**DCBLD2 Discoidin, CUB and LCCL domain containing 2, Sus scrofa**

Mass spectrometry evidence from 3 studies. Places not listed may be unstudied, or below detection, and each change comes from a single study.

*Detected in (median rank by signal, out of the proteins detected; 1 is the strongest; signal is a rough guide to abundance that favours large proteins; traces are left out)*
  anterior pituitary cells	no. 1700 of 6400 (1 study)
  pancreatic ductal organoids	no. 5500 of 8300 (1 study)

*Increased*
  abdominal sepsis with early APRV vs sham laparotomy [blood plasma of female Yorkshire pigs depleted of abundant proteins, 36 h into the experiment]: 2.3× (n=4)